## Rutundic acid

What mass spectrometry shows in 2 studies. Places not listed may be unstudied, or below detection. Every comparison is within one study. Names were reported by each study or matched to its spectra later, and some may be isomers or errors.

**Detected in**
- fruit (Prunus armeniaca)	1 study

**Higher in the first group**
- phloem of green ash (Fraxinus pennsylvanica) trees infested by emerald ash borer, sampled in a natural forest | infested gallery phloem vs adjacent uninfested phloem | 24× (n=4)
- phloem of white ash (Fraxinus americana) trees infested by emerald ash borer, sampled in a natural forest | infested gallery phloem vs adjacent uninfested phloem | 18× (n=4)